Title: atpG (ATP synthase gamma chain), Bacillus subtilis [P37810]

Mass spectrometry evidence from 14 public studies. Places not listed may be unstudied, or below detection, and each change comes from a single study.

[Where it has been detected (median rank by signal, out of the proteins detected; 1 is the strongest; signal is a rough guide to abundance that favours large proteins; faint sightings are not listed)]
- cultured cells	#230 of 1600 (9 studies, middle half 220 to 300)
- pellicle biofilm	#360 of 2500 (1 study)
- spores	#390 of 1500 (2 studies, 280 to 490)
- spores and germinating cells	#650 of 1500 (1 study)

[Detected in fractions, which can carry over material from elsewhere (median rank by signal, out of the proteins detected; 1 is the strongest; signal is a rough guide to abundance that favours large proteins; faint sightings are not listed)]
- cultured cells, cytosol	#130 of 1100 (1 study)
- cultured cells, soluble fraction	#280 of 1700 (1 study)

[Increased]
- ymcA deletion vs wild type, before heat shock [Bacillus subtilis cultures grown in LB medium at 37 °C]: 3.2x (n=3)

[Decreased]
- 3% ethanol (60 min) vs untreated [Bacillus subtilis PY79 wild-type cells]: 1.5x (n=3)
- 3% ethanol (60 min) vs untreated, in stressosome deletion strain [Bacillus subtilis PY79 cells with clean deletion of rsbRA-rsbS and all other stressosome components]: 1.9x (n=3)
- 3% ethanol (60 min) vs untreated, in rsbRA/rsbS stop-codon strain [Bacillus subtilis PY79 cells with stop codons in rsbRA and rsbS and deletion of other stressosome components]: 1.6x (n=3)
- 30 min at 54 °C vs before heat shock, ymcA deletion [Bacillus subtilis cultures grown in LB medium at 37 °C]: 1.5x (n=3)
- 60 min at 54 °C vs before heat shock, ymcA deletion [Bacillus subtilis cultures grown in LB medium at 37 °C]: 1.7x (n=3)